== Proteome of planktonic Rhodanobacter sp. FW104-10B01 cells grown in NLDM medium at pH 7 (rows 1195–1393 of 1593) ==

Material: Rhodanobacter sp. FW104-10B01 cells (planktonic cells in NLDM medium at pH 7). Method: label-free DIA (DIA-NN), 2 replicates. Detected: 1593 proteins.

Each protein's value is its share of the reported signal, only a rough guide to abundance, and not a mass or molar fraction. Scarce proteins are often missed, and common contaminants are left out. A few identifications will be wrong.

Triosephosphate isomerase (tpiA) [FHOMJJCM_01809]: 35 ppm; Beta-lactamase hydrolase-like protein (blh) [FHOMJJCM_02160]: 35 ppm; Phosphoglycolate phosphatase (gph_1) [FHOMJJCM_01200]: 35 ppm; hypothetical protein (FHOMJJCM_01070): 35 ppm; L-Ala-D/L-Glu epimerase (FHOMJJCM_02992): 35 ppm, detected in 1 of 2; hypothetical protein (FHOMJJCM_03352): 35 ppm; 5'-nucleotidase (FHOMJJCM_00549): 35 ppm; Protein-export membrane protein SecG (secG) [FHOMJJCM_01808]: 35 ppm; putative ABC transporter ATP-binding protein YxlF (yxlF_2) [FHOMJJCM_03039]: 34 ppm; Ribosomal RNA small subunit methyltransferase C (rsmC) [FHOMJJCM_02115]: 34 ppm; Sporulation initiation inhibitor protein Soj (soj) [FHOMJJCM_03544]: 34 ppm; Crossover junction endodeoxyribonuclease RuvC (ruvC) [FHOMJJCM_00715]: 34 ppm; Phosphoenolpyruvate-protein phosphotransferase (ptsI) [FHOMJJCM_02727]: 34 ppm; hypothetical protein (FHOMJJCM_01092): 34 ppm; hypothetical protein (FHOMJJCM_01043): 34 ppm; Thiamine-monophosphate kinase (thiL) [FHOMJJCM_00784]: 34 ppm; Sensor histidine kinase RegB (regB) [FHOMJJCM_00890]: 34 ppm, detected in 1 of 2; putative adenylyltransferase/sulfurtransferase MoeZ (moeZ) [FHOMJJCM_02506]: 34 ppm; hypothetical protein (FHOMJJCM_00452): 34 ppm; Murein hydrolase activator EnvC (envC) [FHOMJJCM_03105]: 34 ppm; Heme exporter protein C (ccmC) [FHOMJJCM_02083]: 34 ppm; 3-mercaptopropionate dioxygenase (FHOMJJCM_02091): 34 ppm; ATP-dependent protease subunit HslV (hslV) [FHOMJJCM_03579]: 34 ppm.
hypothetical protein (FHOMJJCM_02698): 34 ppm; 2-octaprenylphenol hydroxylase (ubiI_2) [FHOMJJCM_02822]: 33 ppm; Sensor protein QseC (qseC_5) [FHOMJJCM_02890]: 33 ppm; hypothetical protein (FHOMJJCM_03220): 33 ppm; Wide host range VirA protein (virA) [FHOMJJCM_00692]: 33 ppm; Beta-barrel assembly-enhancing protease (bepA_10) [FHOMJJCM_02643]: 33 ppm; S-(hydroxymethyl)glutathione dehydrogenase (frmA) [FHOMJJCM_03309]: 33 ppm; HPr kinase/phosphorylase (hprK_2) [FHOMJJCM_02723]: 32 ppm; hypothetical protein (FHOMJJCM_00116): 32 ppm; hypothetical protein (FHOMJJCM_02798): 32 ppm; hypothetical protein (FHOMJJCM_02938): 32 ppm; Transketolase (tkt) [FHOMJJCM_03534]: 32 ppm; Undecaprenyl-phosphate mannosyltransferase (FHOMJJCM_00911): 32 ppm; Laccase domain protein YfiH (yfiH) [FHOMJJCM_00707]: 32 ppm; putative HTH-type transcriptional regulator YttP (yttP) [FHOMJJCM_01666]: 31 ppm; Rubrerythrin (rbr) [FHOMJJCM_00744]: 31 ppm; hypothetical protein (FHOMJJCM_01159): 31 ppm; hypothetical protein (FHOMJJCM_01320): 31 ppm; putative ABC transporter ATP-binding protein YbhF (ybhF_1) [FHOMJJCM_02398]: 31 ppm; ATP-dependent DNA helicase PcrA (pcrA) [FHOMJJCM_01145]: 31 ppm; hypothetical protein (FHOMJJCM_00602): 31 ppm; hypothetical protein (FHOMJJCM_01440): 30 ppm; UDP-glucose 4-epimerase (galE_2) [FHOMJJCM_01993]: 30 ppm.
Lipoprotein-releasing system ATP-binding protein LolD (lolD_3) [FHOMJJCM_02060]: 30 ppm; hypothetical protein (FHOMJJCM_02377): 29 ppm; Bifunctional aspartokinase/homoserine dehydrogenase 2 (metL_2) [FHOMJJCM_03224]: 29 ppm; Polyphosphate kinase (ppk_2) [FHOMJJCM_02290]: 29 ppm; Arsenic resistance transcriptional regulator ArsR1 (arsR1) [FHOMJJCM_01269]: 29 ppm; Gellan lyase (FHOMJJCM_00358): 29 ppm, detected in 1 of 2; Phytochrome-like protein cph1 (cph1) [FHOMJJCM_00690]: 29 ppm; Cytochrome c-type biogenesis protein CcmH (ccmH_1) [FHOMJJCM_02088]: 29 ppm; tRNA threonylcarbamoyladenosine dehydratase (tcdA_1) [FHOMJJCM_02333]: 29 ppm; Enolase-phosphatase E1 (mtnC) [FHOMJJCM_01373]: 29 ppm; NADPH-dependent 7-cyano-7-deazaguanine reductase (queF) [FHOMJJCM_03196]: 29 ppm; Guanine deaminase (guaD) [FHOMJJCM_00737]: 28 ppm; hypothetical protein (FHOMJJCM_00377): 28 ppm; hypothetical protein (FHOMJJCM_00353): 28 ppm, detected in 1 of 2; Non-hemolytic phospholipase C (plcN) [FHOMJJCM_03150]: 28 ppm; Cyclic di-GMP phosphodiesterase Gmr (gmr_1) [FHOMJJCM_00609]: 28 ppm; hypothetical protein (FHOMJJCM_03129): 28 ppm, detected in 1 of 2; hypothetical protein (FHOMJJCM_03501): 28 ppm; Ribosomal small subunit pseudouridine synthase A (rsuA) [FHOMJJCM_02114]: 28 ppm; hypothetical protein (FHOMJJCM_00031): 27 ppm; Anti-sigma-E factor RseA (rseA) [FHOMJJCM_01913]: 27 ppm; Exodeoxyribonuclease I (sbcB) [FHOMJJCM_01816]: 27 ppm; Glutamate synthase (gltA) [FHOMJJCM_02386]: 27 ppm.
Ribosome-binding factor A (rbfA) [FHOMJJCM_01474]: 27 ppm; hypothetical protein (FHOMJJCM_00915): 27 ppm; DNA-binding transcriptional regulator BolA (bolA_2) [FHOMJJCM_02715]: 27 ppm; hypothetical protein (FHOMJJCM_03483): 27 ppm; tRNA threonylcarbamoyladenosine biosynthesis protein TsaE (tsaE) [FHOMJJCM_02266]: 26 ppm; Ubiquinone biosynthesis O-methyltransferase (ubiG_5) [FHOMJJCM_03217]: 26 ppm; 2-hydroxy-3-oxopropionate reductase (garR) [FHOMJJCM_02359]: 26 ppm; hypothetical protein (FHOMJJCM_00611): 26 ppm; hypothetical protein (FHOMJJCM_01811): 26 ppm; Modification methylase BamHI (bamHIM) [FHOMJJCM_00646]: 26 ppm, detected in 1 of 2; Sugar phosphatase YfbT (yfbT) [FHOMJJCM_03122]: 26 ppm; Thymidylate kinase (tmk) [FHOMJJCM_01451]: 26 ppm; hypothetical protein (FHOMJJCM_01201): 26 ppm, detected in 1 of 2; Ribosomal RNA large subunit methyltransferase H (rlmH) [FHOMJJCM_01154]: 26 ppm; hypothetical protein (FHOMJJCM_01579): 25 ppm; FAD assembly factor SdhE (sdhE) [FHOMJJCM_02063]: 25 ppm; Neutral endopeptidase (pepO_3) [FHOMJJCM_02763]: 25 ppm; hypothetical protein (FHOMJJCM_01008): 25 ppm; hypothetical protein (FHOMJJCM_01013): 25 ppm; hypothetical protein (FHOMJJCM_03506): 25 ppm; DNA primase (dnaG) [FHOMJJCM_00287]: 25 ppm; HTH-type transcriptional regulator MgrA (mgrA) [FHOMJJCM_00146]: 25 ppm; Protein-export protein SecB (secB) [FHOMJJCM_03126]: 25 ppm, detected in 1 of 2.
hypothetical protein (FHOMJJCM_02988): 25 ppm; hypothetical protein (FHOMJJCM_02600): 24 ppm; hypothetical protein (FHOMJJCM_02687): 24 ppm; hypothetical protein (FHOMJJCM_01600): 24 ppm; Cytochrome c oxidase subunit 3 (ctaE) [FHOMJJCM_00276]: 24 ppm, detected in 1 of 2; hypothetical protein (FHOMJJCM_02388): 24 ppm; Riboflavin biosynthesis protein RibF (ribF) [FHOMJJCM_01243]: 24 ppm; hypothetical protein (FHOMJJCM_01230): 24 ppm; hypothetical protein (FHOMJJCM_02676): 24 ppm; Methionine synthase (metH_1) [FHOMJJCM_01267]: 24 ppm; Glutaredoxin 4 (grxD_1) [FHOMJJCM_02530]: 23 ppm, detected in 1 of 2; Ribosome maturation factor RimM (rimM) [FHOMJJCM_01191]: 23 ppm; hypothetical protein (FHOMJJCM_02745): 23 ppm; Cytokinin riboside 5'-monophosphate phosphoribohydrolase (fas6) [FHOMJJCM_01489]: 23 ppm; Cytochrome c oxidase subunit 1 (ctaD) [FHOMJJCM_00274]: 23 ppm; hypothetical protein (FHOMJJCM_01390): 23 ppm, detected in 1 of 2; hypothetical protein (FHOMJJCM_00722): 23 ppm; Vitamin B12-binding protein (btuF) [FHOMJJCM_00844]: 23 ppm, detected in 1 of 2; Alkyl hydroperoxide reductase subunit F (ahpF) [FHOMJJCM_01540]: 23 ppm; hypothetical protein (FHOMJJCM_03384): 22 ppm; hypothetical protein (FHOMJJCM_02230): 22 ppm; Dihydropteroate synthase (folP) [FHOMJJCM_01814]: 22 ppm; hypothetical protein (FHOMJJCM_01551): 22 ppm.
Modification methylase PaeR7I (paeR7IM) [FHOMJJCM_01874]: 22 ppm; N-(5'-phosphoribosyl)anthranilate isomerase (trpF) [FHOMJJCM_01344]: 21 ppm; Phospho-2-dehydro-3-deoxyheptonate aldolase, Phe-sensitive (aroG) [FHOMJJCM_01147]: 21 ppm; Beta-barrel assembly-enhancing protease (bepA_4) [FHOMJJCM_00408]: 21 ppm; hypothetical protein (FHOMJJCM_01198): 21 ppm; Alpha-amylase (FHOMJJCM_02682): 21 ppm; Lipopolysaccharide core heptosyltransferase RfaQ (rfaQ) [FHOMJJCM_01425]: 21 ppm, detected in 1 of 2; Sulfite reductase (cysJ_1) [FHOMJJCM_01104]: 20 ppm; Fimbrial protein (pilE_1) [FHOMJJCM_00735]: 20 ppm; putative cysteine desulfurase (csd) [FHOMJJCM_01075]: 20 ppm; hypothetical protein (FHOMJJCM_01141): 20 ppm; Proline iminopeptidase (pip_1) [FHOMJJCM_01056]: 20 ppm, detected in 1 of 2; hypothetical protein (FHOMJJCM_03469): 20 ppm; Low-affinity inorganic phosphate transporter 1 (pitA_1) [FHOMJJCM_02699]: 20 ppm; Phosphoribosylglycinamide formyltransferase (purN) [FHOMJJCM_02708]: 20 ppm; Serine/threonine-protein kinase pkn1 (pkn1) [FHOMJJCM_02096]: 20 ppm; Dipeptidyl aminopeptidase BIII (dapb3_1) [FHOMJJCM_00897]: 19 ppm; Ribonuclease 3 (rnc) [FHOMJJCM_01908]: 19 ppm; Putative glycosyltransferase EpsH (epsH_2) [FHOMJJCM_03277]: 19 ppm, detected in 1 of 2; Putative acid--amine ligase YgiC (ygiC) [FHOMJJCM_00316]: 19 ppm; Nitric oxide reductase subunit B (norB_3) [FHOMJJCM_02480]: 19 ppm; Stringent starvation protein B (sspB) [FHOMJJCM_02538]: 19 ppm; hypothetical protein (FHOMJJCM_03287): 19 ppm, detected in 1 of 2.
hypothetical protein (FHOMJJCM_01211): 19 ppm; NADPH-dependent curcumin reductase (curA) [FHOMJJCM_02811]: 19 ppm; Transcriptional regulatory protein DegU (degU_1) [FHOMJJCM_00013]: 19 ppm; Sulfate adenylyltransferase subunit 2 (cysD) [FHOMJJCM_00595]: 19 ppm; hypothetical protein (FHOMJJCM_00845): 18 ppm, detected in 1 of 2; Ubiquinone biosynthesis O-methyltransferase (ubiG_1) [FHOMJJCM_00584]: 18 ppm; hypothetical protein (FHOMJJCM_01107): 18 ppm; hypothetical protein (FHOMJJCM_00244): 18 ppm; Dipeptide and tripeptide permease A (dtpA) [FHOMJJCM_00891]: 18 ppm; Toxin HigB-2 (higB-2) [FHOMJJCM_01261]: 18 ppm; Serine/threonine exchanger SteT (steT_2) [FHOMJJCM_03026]: 18 ppm; Ribosomal protein L11 methyltransferase (prmA) [FHOMJJCM_00336]: 18 ppm, detected in 1 of 2; Fimbrial protein (pilE_3) [FHOMJJCM_00922]: 18 ppm; Type IV pilus biogenesis factor PilY1 (pilY1_1) [FHOMJJCM_00730]: 18 ppm; Glutathione S-transferase GST-6.0 (gstB_1) [FHOMJJCM_01232]: 18 ppm, detected in 1 of 2; hypothetical protein (FHOMJJCM_01989): 18 ppm, detected in 1 of 2; Antibiotic efflux pump membrane transporter ArpB (arpB) [FHOMJJCM_00149]: 18 ppm, detected in 1 of 2; Flagellar P-ring protein (flgI) [FHOMJJCM_02607]: 18 ppm; Co-chaperone protein DjlA (djlA) [FHOMJJCM_03019]: 18 ppm, detected in 1 of 2; hypothetical protein (FHOMJJCM_02709): 18 ppm; hypothetical protein (FHOMJJCM_03162): 17 ppm; Chemoreceptor glutamine deamidase CheD (cheD) [FHOMJJCM_02562]: 17 ppm, detected in 1 of 2; Zinc-type alcohol dehydrogenase-like protein (FHOMJJCM_00365): 17 ppm.
hypothetical protein (FHOMJJCM_01398): 17 ppm; Putative acyl-CoA dehydrogenase AidB (aidB) [FHOMJJCM_00937]: 17 ppm; hypothetical protein (FHOMJJCM_02010): 17 ppm; Cytochrome c-type biogenesis protein CcmF (ccmF) [FHOMJJCM_02086]: 17 ppm; Replication-associated recombination protein A (rarA) [FHOMJJCM_01841]: 17 ppm; Phosphate import ATP-binding protein PstB (pstB) [FHOMJJCM_01588]: 17 ppm; Copper-transporting P-type ATPase (actP) [FHOMJJCM_01411]: 17 ppm, detected in 1 of 2; 2-octaprenyl-6-methoxyphenol hydroxylase (ubiH) [FHOMJJCM_02823]: 17 ppm; Methionine-binding lipoprotein MetQ (metQ) [FHOMJJCM_02351]: 17 ppm; Inner membrane protein CreD (creD) [FHOMJJCM_02733]: 17 ppm, detected in 1 of 2; Glutamyl-tRNA(Gln) amidotransferase subunit A (gatA_2) [FHOMJJCM_01004]: 17 ppm; Transcriptional repressor NrdR (nrdR) [FHOMJJCM_00774]: 17 ppm; 4-hydroxy-tetrahydrodipicolinate reductase (dapB_2) [FHOMJJCM_03036]: 17 ppm; hypothetical protein (FHOMJJCM_02957): 16 ppm; Cyclic di-GMP phosphodiesterase PdeB (pdeB_2) [FHOMJJCM_03292]: 16 ppm, detected in 1 of 2; 2,4-dienoyl-CoA reductase (fadH) [FHOMJJCM_01702]: 16 ppm; Protein-L-isoaspartate O-methyltransferase (pcm_2) [FHOMJJCM_01968]: 16 ppm, detected in 1 of 2; hypothetical protein (FHOMJJCM_02117): 16 ppm; Adenine phosphoribosyltransferase (apt) [FHOMJJCM_00740]: 16 ppm; 3-deoxy-D-manno-octulosonic acid transferase (waaA) [FHOMJJCM_00360]: 16 ppm; Phosphate acetyltransferase (pta) [FHOMJJCM_01825]: 16 ppm; Ribonuclease (FHOMJJCM_02470): 16 ppm; Hydrogen peroxide-inducible genes activator (oxyR_1) [FHOMJJCM_00745]: 16 ppm.
putative ABC transporter ATP-binding protein (FHOMJJCM_01099): 16 ppm; D-glycero-alpha-D-manno-heptose 1-phosphate guanylyltransferase (hddC) [FHOMJJCM_00573]: 16 ppm; L-fucose-proton symporter (fucP_2) [FHOMJJCM_00688]: 16 ppm; Molybdate-binding periplasmic protein (modA) [FHOMJJCM_02487]: 15 ppm; hypothetical protein (FHOMJJCM_03541): 15 ppm; Phosphate-import protein PhnD (phnD) [FHOMJJCM_01329]: 15 ppm; Outer-membrane lipoprotein LolB (lolB) [FHOMJJCM_00949]: 15 ppm; HTH-type transcriptional regulator BenM (benM) [FHOMJJCM_01703]: 15 ppm; Monoacylglycerol lipase (FHOMJJCM_00171): 15 ppm; Ribosomal RNA large subunit methyltransferase I (rlmI) [FHOMJJCM_00314]: 15 ppm; hypothetical protein (FHOMJJCM_01999): 15 ppm; Sec-independent protein translocase protein TatB (tatB) [FHOMJJCM_03083]: 15 ppm; Imidazolonepropionase (hutI_4) [FHOMJJCM_02053]: 15 ppm; hypothetical protein (FHOMJJCM_02535): 15 ppm; hypothetical protein (FHOMJJCM_01091): 14 ppm.